Xyloglucan galactosyltransferase MUR3 (MUR3), Arabidopsis thaliana [Q7XJ98]

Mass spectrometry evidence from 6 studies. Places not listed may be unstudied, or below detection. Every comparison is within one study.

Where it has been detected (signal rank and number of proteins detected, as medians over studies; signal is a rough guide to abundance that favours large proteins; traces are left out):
  seedling; rank 2500 of 5400 (2 studies, 2300 to 2700)
  whole plant; rank 4500 of 10000 (1 study)

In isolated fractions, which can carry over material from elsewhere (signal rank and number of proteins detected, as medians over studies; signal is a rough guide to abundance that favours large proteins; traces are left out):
  root, plasma membrane; rank 1200 of 4800 (1 study)
  seed, monosomes; rank 1900 of 6300 (1 study)

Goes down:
  seeds of Arabidopsis thaliana accession Col-0 | imbibed (48 h) vs after-ripened seeds, monosomal fraction | 3-fold (n=3)
  seeds of Arabidopsis thaliana accession Cvi-0 | imbibed (48 h) vs after-ripened seeds, monosomal fraction | 4.8-fold (n=3)
  whole seedlings of Arabidopsis thaliana Col-0 grown 3 days in the dark | 24 h white light vs 0 h (etiolated) | 2.1-fold (n=3)
  whole seedlings of Arabidopsis thaliana Col-0 grown 3 days in the dark | 72 h white light vs 0 h (etiolated) | 2.9-fold (n=3)
  whole seedlings of Arabidopsis thaliana Col-0 grown 3 days in the dark | 96 h white light vs 0 h (etiolated) | 5.2-fold (n=3)